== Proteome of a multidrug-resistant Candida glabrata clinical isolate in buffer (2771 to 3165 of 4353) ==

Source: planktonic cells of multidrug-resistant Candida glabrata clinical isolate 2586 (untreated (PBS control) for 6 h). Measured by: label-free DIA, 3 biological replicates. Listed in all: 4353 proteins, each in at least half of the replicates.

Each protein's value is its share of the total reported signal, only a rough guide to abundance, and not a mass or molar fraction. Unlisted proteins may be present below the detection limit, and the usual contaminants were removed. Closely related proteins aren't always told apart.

2771. CAGL0K00737g (N-acetyltransferase SLI1)	11 ppm
2772. CLP1 (mRNA cleavage and polyadenylation factor CLP1)	11 ppm
2773. CAGL0H02651g (E3 ubiquitin-protein ligase listerin)	11 ppm
2774. CAGL0J07480g (Protein BNI4)	11 ppm
2775. CAGL0J06490g (CUE domain-containing protein)	11 ppm
2776. CAGL0A02706g (Rad60/SUMO-like domain-containing protein)	11 ppm
2777. CAGL0H05291g (VPS9 domain-containing protein)	11 ppm
2778. CAGL0L02629g (F-box domain-containing protein)	11 ppm
2779. CAGL0D04796g (N-acetyltransferase domain-containing protein)	11 ppm
2780. CAGL0E02079g (Transcription activator GCR1-like domain-containing protein)	11 ppm
2781. MNN11 (Alpha-1,6-mannosyltransferase MNN11)	11 ppm
2782. TRM7 (Putative tRNA (cytidine(32)/guanosine(34)-2'-O)-methyltransferase)	11 ppm
2783. CAGL0M11110g (Ribosomal RNA-processing protein 1)	11 ppm
2784. PMU2 (Phosphomutase PMU1)	11 ppm
2785. ACE2 (Cell wall transcription factor ACE2)	11 ppm
2786. TPO3 (Multidrug transporter TPO3)	11 ppm
2787. HSV2 (SVP1-like protein 2)	11 ppm
2788. CCC2 (P-type Cu(+) transporter)	11 ppm
2789. CAGL0D02332g (Cleavage and polyadenylation specificity factor subunit 2)	11 ppm
2790. CAGL0M12925g (2-deoxyglucose-6-phosphate phosphatase 2)	11 ppm
2791. CAGL0J06534g (Nucleoporin NUP188)	11 ppm
2792. CAGL0A02046g (Arrestin C-terminal-like domain-containing protein)	11 ppm
2793. CAGL0I08855g (Trafficking protein particle complex II-specific subunit 65)	11 ppm
2794. LEM3 (Alkylphosphocholine resistance protein LEM3)	11 ppm
2795. CAGL0I02882g (Maf-like protein)	11 ppm
2796. CAGL0E03355g (Bile pigment transporter 1)	11 ppm
2797. CAGL0D00506g (Protein LOT5)	11 ppm
2798. CAGL0M04895g (E3 ubiquitin-protein ligase PEP5)	11 ppm
2799. CAGL0D03234g (FCP1 homology domain-containing protein)	11 ppm
2800. CAGL0L08712g (YPL014W)	11 ppm
2801. CAGL0F03311g (non-specific serine/threonine protein kinase)	11 ppm
2802. CAGL0B01589g (Ubiquitin-like domain-containing protein)	11 ppm
2803. CAGL0M09493g (Protein mesA)	11 ppm
2804. CAGL0D05346g (Trafficking protein particle complex subunit 20)	11 ppm
2805. CAGL0A03993g (Proteasome chaperone 1)	11 ppm
2806. PPM1 (Leucine carboxyl methyltransferase 1)	11 ppm
2807. CAGL0A00297g (J domain-containing protein)	11 ppm
2808. CAGL0L06424g (Covalently bound cell wall protein 22)	11 ppm
2809. CAGL0C04917g (Carbamoyl phosphate synthase arginine-specific large chain)	11 ppm
2810. CAGL0J04642g (DOCKER domain-containing protein)	11 ppm
2811. CAGL0H05951g (Oxidoreductase-like domain-containing protein)	11 ppm
2812. RPC82 (DNA-directed RNA polymerase III subunit RPC3)	11 ppm
2813. CAGL0L04554g (sphingosine kinase)	11 ppm
2814. CAGL0D04972g (Tafazzin family protein)	11 ppm
2815. CAGL0L05280g (Holocytochrome c-type synthase)	11 ppm
2816. RBD2 (Rhomboid-type serine protease 2)	11 ppm
2817. CAGL0J04796g (RING-type domain-containing protein)	11 ppm
2818. SRB8 (Mediator of RNA polymerase II transcription subunit 12)	11 ppm
2819. REX4 (RNA exonuclease 4)	10 ppm
2820. HIR2 (Protein HIR2)	10 ppm
2821. CAGL0I02310g (THO complex subunit THP2)	10 ppm
2822. COQ3 (Ubiquinone biosynthesis O-methyltransferase, mitochondrial)	10 ppm
2823. BBP (Branchpoint-bridging protein)	10 ppm
2824. CAGL0K05533g (C2H2-type domain-containing protein)	10 ppm
2825. HSM3 (DNA mismatch repair protein HSM3)	10 ppm
2826. CAGL0D04730g (Letm1 RBD domain-containing protein)	10 ppm
2827. CWC2 (Pre-mRNA-splicing factor CWC2)	10 ppm
2828. PEX3 (Peroxin-3)	10 ppm
2829. CAGL0M10725g (pyridoxal kinase)	10 ppm
2830. CAGL0M04565g (glucan endo-1,3-beta-D-glucosidase)	10 ppm
2831. CAGL0F05599g (C3H1-type domain-containing protein)	10 ppm
2832. CAGL0J00891g (Protein LTV1)	10 ppm
2833. PRP5 (Pre-mRNA-processing ATP-dependent RNA helicase PRP5)	10 ppm
2834. CAGL0M02871g (Alpha-1,2-mannosyltransferase MNN5)	10 ppm
2835. CAGL0L07260g (U1-type domain-containing protein)	10 ppm
2836. CAGL0B03707g (DNA-directed DNA polymerase)	10 ppm
2837. CAGL0H02541g (Uncharacterized protein)	10 ppm
2838. CAGL0J01914g (RRM domain-containing protein)	10 ppm
2839. CAGL0E02299g (RING-type E3 ubiquitin transferase)	10 ppm
2840. CAGL0D03872g (Uncharacterized protein)	10 ppm
2841. CAGL0J00913g (Non-structural maintenance of chromosomes element 1 homolog)	10 ppm
2842. CAGL0K12760g (VASt domain-containing protein)	10 ppm
2843. ROT1 (Protein ROT1)	10 ppm
2844. CAGL0G02365g (PNPLA domain-containing protein)	10 ppm
2845. CAGL0L10538g (2-dehydropantoate 2-reductase)	10 ppm
2846. RAT1 (5'-3' exoribonuclease 2)	10 ppm
2847. SPB4 (ATP-dependent rRNA helicase SPB4)	10 ppm
2848. CAGL0M03025g (Zn(2)-C6 fungal-type domain-containing protein)	10 ppm
2849. CAGL0J04180g (Ino eighty subunit 1)	10 ppm
2850. SMF3 (Iron transporter SMF3)	10 ppm
2851. CAGL0K09878g (Phosphatidate phosphatase APP1 catalytic domain-containing protein)	10 ppm
2852. SSK1 (Response regulatory domain-containing protein)	10 ppm
2853. MIG1 (C2H2-type domain-containing protein)	10 ppm
2854. CAGL0L03718g (DMAP1-binding domain-containing protein)	10 ppm
2855. CAGL0D05258g (Structural maintenance of chromosomes protein)	10 ppm
2856. AQY1 (Aquaporin-1)	10 ppm
2857. CAGL0M03729g (non-specific serine/threonine protein kinase)	10 ppm
2858. BYE1 (Transcription factor BYE1)	10 ppm
2859. CAGL0G03333g (Regulator of Ty1 transposition protein 105)	10 ppm
2860. CAGL0E01309g (Choline kinase)	9.9 ppm
2861. UNG1 (Uracil-DNA glycosylase)	9.9 ppm
2862. CAGL0L10230g (Protein SGT1)	9.9 ppm
2863. CAGL0G08602g (Myb-like domain-containing protein)	9.8 ppm
2864. CAGL0A00627g (GOLD domain-containing protein)	9.8 ppm
2865. CAGL0D05192g (Cytochrome b-c1 complex subunit 6, mitochondrial)	9.8 ppm
2866. CAGL0B01078g (PSP1 C-terminal domain-containing protein)	9.8 ppm
2867. CAGL0K03993g (DNA/RNA-binding protein Alba-like domain-containing protein)	9.8 ppm
2868. CAGL0H10494g (Nuclear pore complex protein)	9.7 ppm
2869. CAGL0H00330g (Protein FMP27, mitochondrial)	9.7 ppm
2870. CAGL0D01760g (Protein YIP)	9.7 ppm
2871. CAGL0H08019g (Serine/threonine-protein kinase RIO2)	9.7 ppm
2872. IRS4 (Increased rDNA silencing protein 4)	9.7 ppm
2873. POA1 (ADP-ribose 1''-phosphate phosphatase)	9.7 ppm
2874. CAGL0K08140g (Trafficking protein particle complex subunit BET3)	9.7 ppm
2875. CAGL0L01639g (ubiquitinyl hydrolase 1)	9.7 ppm
2876. CAGL0J01507g (Sister chromatid cohesion protein PDS5)	9.7 ppm
2877. CAGL0F06693g (Mitochondrial import inner membrane translocase subunit)	9.7 ppm
2878. BBP1 (Spindle pole component BBP1)	9.6 ppm
2879. SEF1 (Zn(2)-C6 fungal-type domain-containing protein)	9.6 ppm
2880. CAGL0F03289g (Exosome complex protein)	9.6 ppm
2881. CAGL0L00979g (Calcineurin-like phosphoesterase domain-containing protein)	9.6 ppm
2882. CAGL0D03212g (Nucleoporin POM34)	9.6 ppm
2883. CAGL0C01969g (DUF155 domain-containing protein)	9.6 ppm
2884. CAGL0H08547g (N-acetyltransferase domain-containing protein)	9.5 ppm
2885. CAGL0H09526g (RNA helicase)	9.5 ppm
2886. EGT2 (Protein EGT2)	9.5 ppm
2887. PNG1 (Peptide-N(4)-(N-acetyl-beta-glucosaminyl)asparagine amidase)	9.5 ppm
2888. CAGL0M11924g (Kinetochore-associated protein MTW1)	9.5 ppm
2889. CAGL0E05302g (Protein SCD5)	9.5 ppm
2890. PSD2 (Phosphatidylserine decarboxylase proenzyme 2)	9.5 ppm
2891. CAGL0F09185g (5-formyltetrahydrofolate cyclo-ligase)	9.5 ppm
2892. CAGL0M08294g (Tr-type G domain-containing protein)	9.5 ppm
2893. ATG23 (Autophagy-related protein 23)	9.5 ppm
2894. CAGL0L00297g (Transcription initiation factor TFIID subunit 2)	9.5 ppm
2895. CAGL0F03465g (Ubiquitin ligase-binding protein BUL2)	9.5 ppm
2896. CAGL0A03971g (Prefoldin subunit 6)	9.5 ppm
2897. ERG4 (Delta(24(24(1)))-sterol reductase)	9.5 ppm
2898. CAGL0I02156g (ENTH domain-containing protein)	9.5 ppm
2899. GCN2 (eIF-2-alpha kinase GCN2)	9.5 ppm
2900. CAGL0A01067g (DUF4110 domain-containing protein)	9.4 ppm
2901. MCD4 (GPI ethanolamine phosphate transferase 1)	9.4 ppm
2902. CAGL0I10560g (U3 small nucleolar RNA-associated protein 8)	9.4 ppm
2903. CAGL0B02629g (Ketopantoate reductase C-terminal domain-containing protein)	9.4 ppm
2904. CAGL0E02761g (Chromatin structure-remodeling complex protein RSC14)	9.4 ppm
2905. CAGL0K11616g (Mitochondrial oxaloacetate transport protein)	9.4 ppm
2906. CAGL0H00396g (Zn(2)-C6 fungal-type domain-containing protein)	9.4 ppm
2907. CAGL0M13167g (Protein kinase domain-containing protein)	9.4 ppm
2908. CAGL0G02959g (Protein NNF2)	9.4 ppm
2909. CAGL0J10120g (Fork-head transcriptional regulator 2)	9.3 ppm
2910. CAGL0J07854g (Uncharacterized protein)	9.3 ppm
2911. CAGL0I07469g (2'-phosphotransferase)	9.3 ppm
2912. CAGL0M04477g (RNA polymerase I-specific transcription initiation factor RRN5)	9.3 ppm
2913. CAGL0H01507g (Zn(2)-C6 fungal-type domain-containing protein)	9.3 ppm
2914. CAGL0H09042g (Uncharacterized protein)	9.3 ppm
2915. CAGL0I04972g (Ino eighty subunit 5)	9.3 ppm
2916. PEX7 (Peroxin-7)	9.3 ppm
2917. KEX2 (P/Homo B domain-containing protein)	9.3 ppm
2918. STT4 (1-phosphatidylinositol 4-kinase)	9.3 ppm
2919. CAGL0B01727g (Sugar kinase)	9.3 ppm
2920. DML1 (Protein DML1)	9.3 ppm
2921. CAGL0L04356g (Importin N-terminal domain-containing protein)	9.3 ppm
2922. CAGL0K00517g (Serine/threonine-protein kinase TOR)	9.3 ppm
2923. CAGL0H07095g (SWA2-like ubiquitin-associated domain-containing protein)	9.2 ppm
2924. CAGL0F05335g (1-phosphatidylinositol-4-phosphate 5-kinase)	9.2 ppm
2925. SPP1 (PHD-type domain-containing protein)	9.2 ppm
2926. CAGL0J05786g (B box-type domain-containing protein)	9.2 ppm
2927. CAGL0L08888g (SSD domain-containing protein)	9.2 ppm
2928. CAGL0I07117g (Thiamine pyrophosphokinase)	9.2 ppm
2929. RTC1 (Restriction of telomere capping protein 1)	9.2 ppm
2930. ATM1 (Iron-sulfur clusters transporter ATM1, mitochondrial)	9.1 ppm
2931. CAGL0K05819g (Gfd2/YDR514C-like C-terminal domain-containing protein)	9.1 ppm
2932. PSY4 (Serine/threonine-protein phosphatase 4 regulatory subunit 2)	9.1 ppm
2933. CAGL0D00682g (C2H2-type domain-containing protein)	9.1 ppm
2934. CAGL0K05401g (Sulfhydryl oxidase)	9.1 ppm
2935. CAGL0K07271g (Protein GIS4)	9.1 ppm
2936. IBD2 (Protein IBD2)	9.1 ppm
2937. CAGL0A02024g (Cullin-associated NEDD8-dissociated protein 1)	9 ppm
2938. CAGL0H07315g (RING-type E3 ubiquitin transferase)	9 ppm
2939. CAGL0I07821g (Uncharacterized protein)	9 ppm
2940. CAGL0E00495g (Uncharacterized protein)	9 ppm
2941. TFB5 (General transcription and DNA repair factor IIH subunit TFB5)	9 ppm
2942. CAGL0M08624g (Tryptophan--tRNA ligase, mitochondrial)	9 ppm
2943. CAGL0J06688g (Protein Zds1 C-terminal domain-containing protein)	9 ppm
2944. CAGL0H05599g (Alkaline ceramidase YDC1)	8.9 ppm
2945. CAGL0E04818g (F-box domain-containing protein)	8.9 ppm
2946. CAGL0E02101g (polynucleotide adenylyltransferase)	8.9 ppm
2947. SCS7 (Ceramide very long chain fatty acid hydroxylase)	8.9 ppm
2948. CAGL0G02607g (non-specific serine/threonine protein kinase)	8.9 ppm
2949. CAGL0L03377g (Zn(2)-C6 fungal-type domain-containing protein)	8.9 ppm
2950. CAGL0L13046g (MIP18 family-like domain-containing protein)	8.8 ppm
2951. ERV29 (ER-derived vesicles protein ERV29)	8.8 ppm
2952. CAGL0G09174g (AP-3 complex subunit delta)	8.8 ppm
2953. TRP1 (N-(5'-phosphoribosyl)anthranilate isomerase)	8.8 ppm
2954. ATG15 (Putative lipase ATG15)	8.8 ppm
2955. CAGL0G02453g (Peptide transporter PTR2)	8.8 ppm
2956. CAGL0H08415g (DNA-directed RNA polymerase subunit)	8.8 ppm
2957. TPO1_2 (Multidrug transporter TPO1_2)	8.8 ppm
2958. CAGL0H01749g (Uncharacterized protein)	8.8 ppm
2959. CAGL0I08437g (Cleavage/polyadenylation specificity factor A subunit N-terminal domain-containing protein)	8.7 ppm, detected in 2 of 3
2960. RFM1 (Uncharacterized protein)	8.7 ppm
2961. CAGL0I05544g (DNA repair protein RAD51 homolog)	8.7 ppm
2962. CAGL0E06446g (Lariat debranching enzyme C-terminal domain-containing protein)	8.7 ppm
2963. CGR1 (rRNA-processing protein CGR1)	8.7 ppm
2964. CAGL0J04840g (Putative lipoate-protein ligase A)	8.7 ppm
2965. CAGL0B04587g (Transcription factor tau 55 kDa subunit)	8.6 ppm
2966. CAGL0J00869g (DNA-directed RNA polymerase subunit)	8.6 ppm
2967. MDL1 (ATP-dependent permease MDL1, mitochondrial)	8.6 ppm
2968. CAGL0L08140g (Beige protein homolog 1)	8.6 ppm
2969. CAGL0C02013g (Mitochondrial carrier)	8.6 ppm
2970. CAGL0B01617g (THO complex subunit HPR1)	8.6 ppm
2971. BIG1 (Protein BIG1)	8.6 ppm
2972. TEC1 (TEA domain-containing protein)	8.5 ppm
2973. CAGL0K04015g (AB hydrolase-1 domain-containing protein)	8.5 ppm
2974. CAGL0F09009g (HIT-type domain-containing protein)	8.5 ppm
2975. CAGL0E03806g (ENTH domain-containing protein)	8.5 ppm
2976. IRC5 (Uncharacterized protein)	8.5 ppm
2977. CAGL0C02497g (Sm protein B)	8.5 ppm
2978. KXD1 (Biogenesis of lysosome-related organelles complex 1 subunit KXD1)	8.5 ppm
2979. DPH2 (2-(3-amino-3-carboxypropyl)histidine synthase subunit 2)	8.5 ppm
2980. CAGL0L02145g (MHD domain-containing protein)	8.5 ppm
2981. CAGL0H10318g ([RNA-polymerase]-subunit kinase)	8.4 ppm
2982. CAGL0I09064g (Tyrosine-protein phosphatase CDC14)	8.4 ppm
2983. CAGL0M11264g (TAFII55 protein conserved region domain-containing protein)	8.4 ppm
2984. CAGL0J09878g (Transcription factor tau 95 kDa subunit)	8.4 ppm
2985. GCN5 (Histone acetyltransferase GCN5)	8.4 ppm
2986. CAGL0I00528g (Matrin-type domain-containing protein)	8.4 ppm
2987. CAGL0F03839g (Uncharacterized protein)	8.4 ppm
2988. CAGL0M03553g (Protein CAF40)	8.3 ppm
2989. CAGL0J05962g (AN1-type domain-containing protein)	8.3 ppm
2990. INO2 (BHLH domain-containing protein)	8.3 ppm
2991. CAGL0F03333g (Rrn9 domain-containing protein)	8.3 ppm
2992. CAGL0I07447g (Major facilitator superfamily (MFS) profile domain-containing protein)	8.3 ppm
2993. CAGL0H10274g (RING-type domain-containing protein)	8.3 ppm
2994. CAGL0G09779g (Pre-mRNA 3'-end-processing endonuclease polyadenylation factor C-term domain-containing protein)	8.3 ppm
2995. ATG29 (Autophagy-related protein 29)	8.2 ppm
2996. CAGL0I00418g (Acyl-CoA desaturase)	8.2 ppm
2997. ARG8 (Acetylornithine aminotransferase, mitochondrial)	8.2 ppm
2998. PEP12 (t-SNARE coiled-coil homology domain-containing protein)	8.2 ppm
2999. CAGL0E02321g (Lysophospholipase)	8.2 ppm
3000. CAGL0K12474g (ABC transporter domain-containing protein)	8.2 ppm
3001. CAGL0G04037g (K Homology domain-containing protein)	8.2 ppm
3002. PAN3 (PAN2-PAN3 deadenylation complex subunit PAN3)	8.2 ppm
3003. CAGL0G09867g (HDA1 complex subunit 3)	8.2 ppm
3004. CAGL0G05764g (Uncharacterized protein)	8.1 ppm
3005. CAGL0L12276g (Uncharacterized protein)	8.1 ppm
3006. CAGL0K10846g (Nudix hydrolase domain-containing protein)	8.1 ppm
3007. CAGL0K11792g (Vacuolar protein sorting-associated protein 54)	8.1 ppm
3008. EAF3 (Chromatin modification-related protein EAF3)	8 ppm
3009. CAGL0K02739g (TLC domain-containing protein)	8 ppm
3010. CAGL0M09427g (Protein transport protein SFT2)	8 ppm
3011. VAB2 (Biogenesis of lysosome-related organelles complex 1 subunit VAB2)	8 ppm
3012. CAGL0F02497g (Exocyst complex component Sec10-like alpha-helical bundle domain-containing protein)	8 ppm
3013. CAGL0K02343g (C2H2-type domain-containing protein)	8 ppm
3014. MED1 (Mediator of RNA polymerase II transcription subunit 1)	7.9 ppm
3015. CAGL0E01925g (tRNA (guanine(10)-N(2))-methyltransferase)	7.9 ppm
3016. CAGL0L01265g (NAD(+) kinase)	7.9 ppm
3017. CAGL0K04939g (Calcineurin-like phosphoesterase domain-containing protein)	7.9 ppm
3018. CAGL0K02167g (non-specific serine/threonine protein kinase)	7.9 ppm
3019. UBC6 (Ubiquitin-conjugating enzyme E2 6)	7.9 ppm
3020. CHL1 (ATP-dependent DNA helicase CHL1)	7.9 ppm
3021. CAGL0J10538g (YMC020W-like alpha/beta hydrolase domain-containing protein)	7.9 ppm
3022. RIM13 (Calpain-like protease palB/RIM13)	7.9 ppm
3023. CAGL0L09845g (Uncharacterized protein)	7.9 ppm
3024. CAGL0E02343g (RNA 3'-terminal phosphate cyclase-like protein)	7.9 ppm
3025. CAGL0C05423g (protein-tyrosine-phosphatase)	7.8 ppm
3026. DIF1 (Damage-regulated import facilitator 1)	7.8 ppm
3027. ZCF15 (Zn(2)-C6 fungal-type domain-containing protein)	7.8 ppm
3028. CAGL0C02145g (Uncharacterized protein)	7.8 ppm
3029. ATG7 (Ubiquitin-like modifier-activating enzyme ATG7)	7.8 ppm
3030. CAGL0G06270g (Phospholipid-transporting ATPase)	7.8 ppm
3031. CAGL0M11616g (Midasin)	7.8 ppm
3032. CAGL0M05225g (Mitochondrial carrier protein RIM2)	7.7 ppm
3033. CAGL0L10846g (18S rRNA (Guanine(1575)-N(7))-methyltransferase)	7.7 ppm
3034. CAGL0J05500g (DNA mismatch repair protein PMS1)	7.7 ppm
3035. CAGL0I00616g (Translocation protein SEC72)	7.7 ppm
3036. SUN4 (Uncharacterized protein)	7.7 ppm
3037. CAGL0M10175g (HECT-type E3 ubiquitin transferase)	7.7 ppm
3038. CAGL0L08030g (Asparagine--tRNA ligase, mitochondrial)	7.7 ppm
3039. CAGL0J04752g (Rho1 guanine nucleotide exchange factor TUS1)	7.7 ppm
3040. CAGL0J06292g (Impact N-terminal domain-containing protein)	7.7 ppm
3041. CAGL0C02761g (GOLD domain-containing protein)	7.7 ppm
3042. SLT11 (Pre-mRNA-splicing factor SLT11)	7.7 ppm
3043. CAGL0D01232g (MRH domain-containing protein)	7.7 ppm
3044. CAGL0M13409g (Raptor N-terminal CASPase-like domain-containing protein)	7.6 ppm
3045. CAGL0C00341g (Replication factor A protein 3)	7.6 ppm
3046. KAE1 (tRNA N6-adenosine threonylcarbamoyltransferase)	7.6 ppm
3047. CAGL0A01760g (arginine--tRNA ligase)	7.6 ppm
3048. CAGL0J08184g (Amino acid permease/ SLC12A domain-containing protein)	7.6 ppm
3049. CAGL0M06765g (diphosphoinositol-polyphosphate diphosphatase)	7.6 ppm
3050. ISY1 (Pre-mRNA-splicing factor ISY1)	7.6 ppm
3051. CAGL0B02695g (GID complex catalytic subunit 2)	7.6 ppm
3052. PHO87 (SPX domain-containing protein)	7.6 ppm
3053. CAGL0G07777g (GTPase-activating protein GYP2)	7.6 ppm
3054. CAGL0C04631g (Phospholipid scramblase)	7.6 ppm
3055. CAGL0M00616g (Vacuolar protein sorting-associated protein 70)	7.5 ppm
3056. CAGL0I04620g (Phospholipid/glycerol acyltransferase domain-containing protein)	7.5 ppm
3057. MKK1 (mitogen-activated protein kinase kinase)	7.5 ppm
3058. CAGL0B02123g (Protein PET54)	7.5 ppm
3059. CAGL0I07909g (Ras-GAP domain-containing protein)	7.5 ppm
3060. KSS1 (Protein kinase domain-containing protein)	7.5 ppm
3061. CAGL0F00759g (Dolichyl-phosphate-mannose--protein mannosyltransferase)	7.5 ppm
3062. CAGL0C02805g (GPN-loop GTPase 2)	7.5 ppm
3063. CAGL0I05654g (Uridine kinase)	7.5 ppm
3064. URM1 (Ubiquitin-related modifier 1)	7.5 ppm
3065. CAGL0G08404g (Octanoyltransferase)	7.5 ppm
3066. CAGL0D05632g (Cytochrome c oxidase copper chaperone)	7.5 ppm
3067. CAGL0I05082g (RRM domain-containing protein)	7.5 ppm
3068. CAGL0L09020g (Vacuolar-sorting protein SNF8)	7.4 ppm
3069. CAGL0C03135g (Condensin complex subunit 1)	7.4 ppm
3070. CAGL0L04070g (50S ribosomal protein L35)	7.4 ppm
3071. CAGL0H02827g (J domain-containing protein)	7.4 ppm
3072. CAGL0F01001g (Endonuclease/exonuclease/phosphatase domain-containing protein)	7.4 ppm
3073. CAGL0K06105g (F-box domain-containing protein)	7.4 ppm
3074. CAGL0I05104g (proline--tRNA ligase)	7.3 ppm
3075. CAGL0E06006g (Cation efflux protein transmembrane domain-containing protein)	7.3 ppm
3076. CAGL0M10934g (aminodeoxychorismate synthase)	7.3 ppm
3077. CAGL0A01133g (ATP-dependent permease MDL2, mitochondrial)	7.3 ppm
3078. CAGL0L07942g (Sm domain-containing protein)	7.3 ppm
3079. CAGL0J08052g (Protein YIF1)	7.3 ppm
3080. CAGL0J10494g (adenine phosphoribosyltransferase)	7.3 ppm
3081. CAGL0M00924g (Protein ECM30)	7.3 ppm
3082. CAGL0J04246g (ribonuclease H)	7.3 ppm
3083. CAGL0M13541g (Protein kinase domain-containing protein)	7.3 ppm
3084. CAGL0F00869g (Outer spore wall protein RRT8)	7.3 ppm
3085. CAGL0I02684g (Endonuclease/exonuclease/phosphatase domain-containing protein)	7.2 ppm
3086. CAGL0M09636g (Polynucleotide 3'-phosphatase)	7.2 ppm
3087. CAGL0J02728g (AAA+ ATPase domain-containing protein)	7.2 ppm
3088. PAC1 (Nuclear distribution protein PAC1)	7.2 ppm
3089. SNU71 (U1 small nuclear ribonucleoprotein component SNU71)	7.2 ppm
3090. CAGL0K05225g (AP-1 complex subunit gamma)	7.2 ppm
3091. CAGL0D06094g (HIT-type domain-containing protein)	7.2 ppm
3092. CAGL0G09218g (FMR1-interacting protein 1 conserved domain-containing protein)	7.2 ppm
3093. CAGL0M12298g (Zn(2)-C6 fungal-type domain-containing protein)	7.2 ppm
3094. BMT1 (Beta-mannosyltransferase 1)	7.2 ppm
3095. DBP4 (ATP-dependent RNA helicase DBP4)	7.2 ppm
3096. CAGL0H00550g (Protein ILM1)	7.1 ppm
3097. CAGL0G08426g (FHA domain-containing protein)	7.1 ppm
3098. CAGL0G04433g (Pheromone-regulated membrane protein 10)	7.1 ppm, detected in 2 of 3
3099. CAGL0D06028g (Mitotic check point protein BFA1)	7.1 ppm
3100. CAGL0G01991g (20S-pre-rRNA D-site endonuclease NOB1)	7.1 ppm
3101. CAGL0H04807g (Methyltransferase type 11 domain-containing protein)	7.1 ppm
3102. FMNAT (FAD synthase)	7.1 ppm
3103. CAGL0I01584g (Nuclear pore complex protein Nup85)	7.1 ppm
3104. CAGL0D03784g (Vacuolar ATPase assembly protein VMA22)	7.1 ppm
3105. CAGL0E02849g (Phospholipid/glycerol acyltransferase domain-containing protein)	7.1 ppm
3106. CAGL0C04851g (Kinetochore-associated protein)	7.1 ppm
3107. KRE9 (Cell wall synthesis protein KRE9)	7 ppm
3108. CAGL0K11253g (Trafficking protein particle complex subunit)	7 ppm
3109. PSY2 (Serine/threonine-protein phosphatase 4 regulatory subunit 3)	7 ppm
3110. CAGL0K02299g (non-specific serine/threonine protein kinase)	7 ppm
3111. MKS1 (Nitrogen regulatory protein areA GATA-like domain-containing protein)	7 ppm
3112. FOL3 (Dihydrofolate synthetase)	7 ppm
3113. CAGL0H02453g (Non-SCF-type F-box protein ROY1)	7 ppm
3114. CAGL0I09988g (RING-type domain-containing protein)	7 ppm
3115. CAGL0F07733g (DNA mismatch repair protein S5 domain-containing protein)	7 ppm
3116. CAGL0L09185g (Aminopeptidase P N-terminal domain-containing protein)	7 ppm
3117. CAGL0K08008g (Dilute domain-containing protein)	7 ppm
3118. CAGL0I05676g (RNA helicase)	7 ppm
3119. CAGL0L04202g (Nicotinamide riboside kinase)	7 ppm
3120. TUB4 (Tubulin gamma chain)	7 ppm
3121. CAGL0I01276g (Trans-sulfuration enzyme)	7 ppm
3122. CAGL0E04070g (Protein-lysine N-methyltransferase)	7 ppm
3123. CAGL0L09471g (DNA primase)	6.9 ppm
3124. CAGL0K04895g (INO80 complex subunit B-like conserved region domain-containing protein)	6.9 ppm
3125. CAGL0G05720g (non-specific serine/threonine protein kinase)	6.9 ppm, detected in 2 of 3
3126. CAGL0J04136g ([acyl-carrier-protein] S-malonyltransferase)	6.9 ppm
3127. CAGL0K06589g (Trafficking protein particle complex subunit)	6.9 ppm
3128. CAGL0M05181g (PSP proline-rich domain-containing protein)	6.9 ppm
3129. YKU70 (ATP-dependent DNA helicase II subunit 1)	6.9 ppm
3130. CAGL0D03278g (Proteasome chaperone 3)	6.9 ppm
3131. CAGL0B01551g (Uncharacterized protein)	6.9 ppm
3132. DIB1 (Spliceosomal protein DIB1)	6.9 ppm
3133. CAGL0I10054g (GH16 domain-containing protein)	6.9 ppm
3134. CNB1 (Calcineurin subunit B)	6.9 ppm
3135. CAGL0H09988g (DNA-binding protein REB1)	6.9 ppm
3136. CAGL0M01386g (VASt domain-containing protein)	6.9 ppm
3137. CAGL0M02299g (non-specific serine/threonine protein kinase)	6.9 ppm
3138. MGR1 (Mitochondrial inner membrane i-AAA protease complex subunit MGR1)	6.9 ppm
3139. BOS1 (Protein transport protein BOS1)	6.9 ppm
3140. YNG2 (Chromatin modification-related protein YNG2)	6.9 ppm
3141. CAGL0I07381g (Transmembrane protein 115)	6.9 ppm
3142. CAGL0K11363g (Protein IVY1)	6.9 ppm
3143. CAGL0A03630g (Transcription factor tau 131 kDa subunit)	6.8 ppm
3144. CAGL0L04994g (Factor arrest protein 3)	6.8 ppm
3145. CAGL0L04576g (Zn(2)-C6 fungal-type domain-containing protein)	6.8 ppm
3146. CAGL0M07139g (Lunapark zinc ribbon domain-containing protein)	6.8 ppm
3147. CAGL0F05555g (Dephospho-CoA kinase CAB5)	6.8 ppm
3148. CAGL0L07414g (Non-structural maintenance of chromosomes element 4)	6.8 ppm
3149. CAGL0D01166g (RRM domain-containing protein)	6.8 ppm
3150. CAGL0C04048g (Alpha-1,3-mannosyltransferase MNT3)	6.7 ppm
3151. EAF5 (Chromatin modification-related protein EAF5)	6.7 ppm
3152. CAGL0J04994g (Carboxypeptidase Y-deficient protein 8)	6.7 ppm
3153. CAGL0G02629g (25S rRNA (uridine-N(3))-methyltransferase BMT5-like domain-containing protein)	6.7 ppm
3154. CAGL0K05115g (Cyclin-like domain-containing protein)	6.7 ppm
3155. SSK2 (Protein kinase domain-containing protein)	6.7 ppm
3156. CAGL0F08591g (Uncharacterized protein)	6.7 ppm
3157. GAL11B (Mediator of RNA polymerase II transcription subunit 15)	6.7 ppm
3158. CAGL0K12584g (Uncharacterized protein)	6.7 ppm
3159. CAGL0K07111g (DASH complex subunit DAD3)	6.7 ppm
3160. CAGL0K03795g (RNA helicase)	6.6 ppm
3161. CAGL0H01771g (CN hydrolase domain-containing protein)	6.6 ppm
3162. CAGL0E01573g (Uncharacterized protein)	6.6 ppm
3163. CAGL0K05489g (t-SNARE coiled-coil homology domain-containing protein)	6.6 ppm
3164. CAGL0I07969g (ATP synthase subunit K, mitochondrial)	6.6 ppm
3165. CAGL0M04499g (Proline dehydrogenase)	6.6 ppm